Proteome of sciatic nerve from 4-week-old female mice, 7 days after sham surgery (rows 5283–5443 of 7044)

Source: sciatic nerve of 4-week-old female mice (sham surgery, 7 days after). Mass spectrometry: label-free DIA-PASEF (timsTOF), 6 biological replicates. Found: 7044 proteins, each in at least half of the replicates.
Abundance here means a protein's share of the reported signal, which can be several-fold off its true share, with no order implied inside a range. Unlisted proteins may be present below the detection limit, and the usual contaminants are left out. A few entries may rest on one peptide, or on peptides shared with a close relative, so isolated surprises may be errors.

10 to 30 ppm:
{"gene name": "Acot8", "protein": "Acyl-coenzyme A thioesterase 8"}
{"gene name": "Acp3", "protein": "Prostatic acid phosphatase"}
{"gene name": "Adal", "protein": ""}
{"gene name": "Adap2", "protein": "Arf-GAP with dual PH domain-containing protein 2"}
{"gene name": "Adcy9", "protein": "Adenylate cyclase type 9"}
{"gene name": "Agtpbp1", "protein": "Cytosolic carboxypeptidase 1"}
{"gene name": "Aox1", "protein": "Aldehyde oxidase 1"}
{"gene name": "Arhgap45", "protein": "Rho GTPase-activating protein 45"}
{"gene name": "Arid1b", "protein": "AT-rich interactive domain-containing protein 1B"}
{"gene name": "Atp6ap2", "protein": "Renin receptor"}
{"gene name": "Atp6v0a2", "protein": "V-type proton ATPase 116 kDa subunit a 2"}
{"gene name": "Bbs2", "protein": "BBSome complex member BBS2"}
{"gene name": "Bckdhb", "protein": "2-oxoisovalerate dehydrogenase subunit beta, mitochondrial"}
{"gene name": "Bmp1", "protein": "Bone morphogenetic protein 1"}
{"gene name": "Cacnb1/Cacnb2/Cacnb3/…", "protein": "Voltage-dependent L-type calcium channel subunit beta-1"}
{"gene name": "Carmil1", "protein": "F-actin-uncapping protein LRRC16A"}
{"gene name": "Casp9", "protein": "Caspase-9"}
{"gene name": "Castor2", "protein": "Cytosolic arginine sensor for mTORC1 subunit 2"}
{"gene name": "Ccdc91", "protein": "Coiled-coil domain-containing protein 91"}
{"gene name": "Cd38", "protein": "ADP-ribosyl cyclase/cyclic ADP-ribose hydrolase 1"}
{"gene name": "Cdc123", "protein": "Translation initiation factor eIF2 assembly protein"}
{"gene name": "Cdc27", "protein": "Cell division cycle protein 27 homolog"}
{"gene name": "Cdc42ep2", "protein": "Cdc42 effector protein 2"}
{"gene name": "Cdk17", "protein": "Cyclin-dependent kinase 17"}
{"gene name": "Cdk9", "protein": "Cyclin-dependent kinase 9"}
{"gene name": "Cenpa", "protein": "Histone H3-like centromeric protein A"}
{"gene name": "Cmc1", "protein": "COX assembly mitochondrial protein homolog"}
{"gene name": "Cnot7", "protein": "CCR4-NOT transcription complex subunit 7"}
{"gene name": "Coa7", "protein": "Cytochrome c oxidase assembly factor 7"}
{"gene name": "Commd5", "protein": "COMM domain-containing protein 5"}
{"gene name": "Cplx2", "protein": "Complexin-2"}
{"gene name": "Crybb1", "protein": "Beta-crystallin B1"}
{"gene name": "Csnk1g3", "protein": "Casein kinase I isoform gamma-3"}
{"gene name": "Cstf1", "protein": "Cleavage stimulation factor subunit 1"}
{"gene name": "Ctif", "protein": "CBP80/20-dependent translation initiation factor"}
{"gene name": "Cuedc1", "protein": "CUE domain-containing protein 1"}
{"gene name": "Cux1", "protein": ""}
{"gene name": "Cwc22", "protein": "Pre-mRNA-splicing factor CWC22 homolog"}
{"gene name": "Cyp2d10/Cyp2d11/Cyp2d26", "protein": "Cytochrome P450 2D10"}
{"gene name": "Cyth4", "protein": "Cytohesin-4"}
{"gene name": "Dbndd2", "protein": "Dysbindin domain-containing protein 2"}
{"gene name": "Dnajb14", "protein": "DnaJ homolog subfamily B member 14"}
{"gene name": "Dnajb5", "protein": "DnaJ homolog subfamily B member 5"}
{"gene name": "Dnajc25", "protein": "DnaJ homolog subfamily C member 25"}
{"gene name": "Dnase1l1", "protein": "Deoxyribonuclease-1-like 1"}
{"gene name": "Dock8", "protein": "Dedicator of cytokinesis protein 8"}
{"gene name": "Dpcd", "protein": "Protein DPCD"}
{"gene name": "Dstyk", "protein": "Dual serine/threonine and tyrosine protein kinase"}
{"gene name": "Dtx3", "protein": "Probable E3 ubiquitin-protein ligase DTX3"}
{"gene name": "Dusp14", "protein": "Dual specificity protein phosphatase 14"}
{"gene name": "Dvl2/Dvl3", "protein": "Segment polarity protein dishevelled homolog DVL-2"}
{"gene name": "Efcc1", "protein": "EF-hand and coiled-coil domain-containing protein 1"}
{"gene name": "Efr3b", "protein": "Protein EFR3 homolog B"}
{"gene name": "Eif4enif1", "protein": "Eukaryotic translation initiation factor 4E transporter"}
{"gene name": "Elp6", "protein": "Elongator complex protein 6"}
{"gene name": "Eogt", "protein": "EGF domain-specific O-linked N-acetylglucosamine transferase"}
{"gene name": "Erbb2", "protein": "Receptor tyrosine-protein kinase erbB-2"}
{"gene name": "Exoc6", "protein": "Exocyst complex component 6"}
{"gene name": "Exosc2", "protein": "Exosome complex component RRP4"}
{"gene name": "Fam20b", "protein": "Glycosaminoglycan xylosylkinase"}
{"gene name": "Fam210a", "protein": "Protein FAM210A"}
{"gene name": "Fbxo4", "protein": "F-box only protein 4"}
{"gene name": "Focad", "protein": "Focadhesin"}
{"gene name": "Gcc2", "protein": "GRIP and coiled-coil domain-containing protein 2"}
{"gene name": "Gstm6", "protein": "Glutathione S-transferase Mu 6"}
{"gene name": "Haghl", "protein": "Hydroxyacylglutathione hydrolase-like protein"}
{"gene name": "Hdac3", "protein": "Histone deacetylase 3"}
{"gene name": "Hdac4", "protein": "Histone deacetylase 4"}
{"gene name": "Hmgcr", "protein": "3-hydroxy-3-methylglutaryl-coenzyme A reductase"}
{"gene name": "Hsbp1", "protein": "Heat shock factor-binding protein 1"}
{"gene name": "Ifngr1", "protein": "Interferon gamma receptor 1"}
{"gene name": "Impdh1", "protein": "Inosine-5'-monophosphate dehydrogenase 1"}
{"gene name": "Inpp5j", "protein": "Phosphatidylinositol 4,5-bisphosphate 5-phosphatase A"}
{"gene name": "Ipo13", "protein": "Importin-13"}
{"gene name": "Kif1c", "protein": "Kinesin-like protein KIF1C"}
{"gene name": "Krt19", "protein": "Keratin, type I cytoskeletal 19"}
{"gene name": "Lcat", "protein": "Phosphatidylcholine-sterol acyltransferase"}
{"gene name": "Limk2", "protein": "LIM domain kinase 2"}
{"gene name": "Lpin1", "protein": "Phosphatidate phosphatase LPIN1"}
{"gene name": "Lrch1", "protein": "Leucine-rich repeat and calponin homology domain-containing protein 1"}
{"gene name": "Lyar", "protein": "Cell growth-regulating nucleolar protein"}
{"gene name": "Lynx1", "protein": "Ly-6/neurotoxin-like protein 1"}
{"gene name": "Mad1l1", "protein": "Mitotic spindle assembly checkpoint protein MAD1"}
{"gene name": "Mapk12", "protein": "Mitogen-activated protein kinase 12"}
{"gene name": "Megf9", "protein": "Multiple epidermal growth factor-like domains protein 9"}
{"gene name": "Micu3", "protein": "Calcium uptake protein 3, mitochondrial"}
{"gene name": "Mlkl", "protein": "Mixed lineage kinase domain-like protein"}
{"gene name": "Mpeg1", "protein": "Macrophage-expressed gene 1 protein"}
{"gene name": "Mrpl18", "protein": "Large ribosomal subunit protein uL18m"}
{"gene name": "Mrpl50", "protein": "Large ribosomal subunit protein mL50"}
{"gene name": "Mt-Cyb", "protein": "Cytochrome b"}
{"gene name": "Mthfr", "protein": "Methylenetetrahydrofolate reductase (NADPH)"}
{"gene name": "Mtif2", "protein": "Translation initiation factor IF-2, mitochondrial"}
{"gene name": "Mtmr10", "protein": "Myotubularin-related protein 10"}
{"gene name": "Ncbp2", "protein": "Nuclear cap-binding protein subunit 2"}
{"gene name": "Ncor2", "protein": "Nuclear receptor corepressor 2"}
{"gene name": "Nelfcd", "protein": "Negative elongation factor D"}
{"gene name": "Nfyb", "protein": "Nuclear transcription factor Y subunit beta"}
{"gene name": "Nop10", "protein": "H/ACA ribonucleoprotein complex subunit 3"}
{"gene name": "Nop2", "protein": "28S rRNA (cytosine-C(5))-methyltransferase"}
{"gene name": "Nubpl", "protein": "Iron-sulfur cluster transfer protein NUBPL"}
{"gene name": "Olfml2b", "protein": "Olfactomedin-like protein 2B"}
{"gene name": "Otulin", "protein": "Ubiquitin thioesterase otulin"}
{"gene name": "P2ry12", "protein": "P2Y purinoceptor 12"}
{"gene name": "P3h4", "protein": "Endoplasmic reticulum protein SC65"}
{"gene name": "Pbrm1", "protein": "Protein polybromo-1"}
{"gene name": "Pcbp3", "protein": "Poly(rC)-binding protein 3"}
{"gene name": "Pdlim2", "protein": "PDZ and LIM domain protein 2"}
{"gene name": "Pex16", "protein": "Peroxisomal membrane protein PEX16"}
{"gene name": "Pgm5", "protein": "Phosphoglucomutase-like protein 5"}
{"gene name": "Pik3ca", "protein": "Phosphatidylinositol 4,5-bisphosphate 3-kinase catalytic subunit alpha isoform"}
{"gene name": "Plxnd1", "protein": "Plexin-D1"}
{"gene name": "Ppp1r1b", "protein": "Protein phosphatase 1 regulatory subunit 1B"}
{"gene name": "Ptdss1", "protein": "Phosphatidylserine synthase 1"}
{"gene name": "Pus1", "protein": "Pseudouridylate synthase 1 homolog"}
{"gene name": "Pwp1", "protein": "Periodic tryptophan protein 1 homolog"}
{"gene name": "Pxmp4", "protein": "Peroxisomal membrane protein 4"}
{"gene name": "Rab30", "protein": "Ras-related protein Rab-30"}
{"gene name": "Rad50", "protein": "DNA repair protein RAD50"}
{"gene name": "Rapgef2", "protein": "Rap guanine nucleotide exchange factor 2"}
{"gene name": "Rb1cc1", "protein": "RB1-inducible coiled-coil protein 1"}
{"gene name": "Rcbtb2", "protein": "RCC1 and BTB domain-containing protein 2"}
{"gene name": "Retreg2", "protein": "Reticulophagy regulator 2"}
{"gene name": "Rnf11", "protein": "RING finger protein 11"}
{"gene name": "Rpf2", "protein": "Ribosome production factor 2 homolog"}
{"gene name": "Rph3a", "protein": "Rabphilin-3A"}
{"gene name": "Rragb", "protein": "Ras-related GTP-binding protein B"}
{"gene name": "Sh3bp1", "protein": "SH3 domain-binding protein 1"}
{"gene name": "Sidt2", "protein": "SID1 transmembrane family member 2"}
{"gene name": "Sike1", "protein": "Suppressor of IKBKE 1"}
{"gene name": "Slc12a6", "protein": "Solute carrier family 12 member 6"}
{"gene name": "Slc38a10", "protein": "Solute carrier family 38 member 10"}
{"gene name": "Snx33", "protein": "Sorting nexin-33"}
{"gene name": "Srpx2", "protein": "Sushi repeat-containing protein SRPX2"}
{"gene name": "Srxn1", "protein": "Sulfiredoxin-1"}
{"gene name": "Strada", "protein": "STE20-related kinase adapter protein alpha"}
{"gene name": "Tab2", "protein": "TGF-beta-activated kinase 1 and MAP3K7-binding protein 2"}
{"gene name": "Tapbpl", "protein": "Tapasin-related protein"}
{"gene name": "Terf2ip", "protein": "Telomeric repeat-binding factor 2-interacting protein 1"}
{"gene name": "Thg1l", "protein": "Probable tRNA(His) guanylyltransferase"}
{"gene name": "Timmdc1", "protein": "Complex I assembly factor TIMMDC1, mitochondrial"}
{"gene name": "Tle3", "protein": "Transducin-like enhancer protein 3"}
{"gene name": "Tm4sf1", "protein": "Transmembrane 4 L6 family member 1"}
{"gene name": "Tmcc3", "protein": "Transmembrane and coiled-coil domain protein 3"}
{"gene name": "Tmem258", "protein": "Dolichyl-diphosphooligosaccharide--protein glycosyltransferase subunit TMEM258"}
{"gene name": "Trappc2", "protein": "Trafficking protein particle complex subunit 2"}
{"gene name": "Trim12a", "protein": "Tripartite motif-containing protein 12A"}
{"gene name": "Tsc22d3", "protein": "TSC22 domain family protein 3"}
{"gene name": "Ttc39b", "protein": "Tetratricopeptide repeat protein 39B"}
{"gene name": "Ubtd2", "protein": "Ubiquitin domain-containing protein 2"}
{"gene name": "Usp19", "protein": "Ubiquitin carboxyl-terminal hydrolase 19"}
{"gene name": "Utp18", "protein": "U3 small nucleolar RNA-associated protein 18 homolog"}
{"gene name": "Vav2", "protein": "Guanine nucleotide exchange factor VAV2"}
{"gene name": "Wdr41", "protein": "WD repeat-containing protein 41"}
{"gene name": "Wdr70", "protein": "WD repeat-containing protein 70"}
{"gene name": "Wipf1", "protein": "WAS/WASL-interacting protein family member 1"}
{"gene name": "Ythdc1", "protein": "YTH domain-containing protein 1"}
{"gene name": "Ythdf2", "protein": "YTH domain-containing family protein 2"}
{"gene name": "Zbp1", "protein": "Z-DNA-binding protein 1"}
{"gene name": "Zc3hc1", "protein": "Zinc finger C3HC-type protein 1"}
{"gene name": "Zfyve27", "protein": "Protrudin"}